# PP_5700, Ribosomal subunit interface protein in Pseudomonas putida

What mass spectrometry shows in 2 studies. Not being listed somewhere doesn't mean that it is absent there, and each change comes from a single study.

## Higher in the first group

* 30 mM NaF vs no NaF in PP_3125 deletion [Pseudomonas putida KT2440 cells in early exponential growth]: 190-fold (n=3)
* 0.2 mM NaF vs no NaF in crcB deletion [Pseudomonas putida KT2440 cells in early exponential growth]: 19-fold (n=3)

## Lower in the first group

* CRISPRi PP_0368+PP_0437 vs control strain [Pseudomonas putida KT2440 CRISPRi strains engineered for isoprenol production]: 3.5-fold (n=3)
* CRISPRi PP_0368+PP_0528+PP_0812 vs control strain [Pseudomonas putida KT2440 CRISPRi strains engineered for isoprenol production]: quantified only in control (n=3)
* CRISPRi PP_0368+PP_0751+PP_0812+PP_0815 vs control strain [Pseudomonas putida KT2440 CRISPRi strains engineered for isoprenol production]: 4.3-fold (n=3)
* CRISPRi PP_0368+PP_0751+PP_0812 vs control strain [Pseudomonas putida KT2440 CRISPRi strains engineered for isoprenol production]: 49-fold (n=3); this study has 13 more such comparisons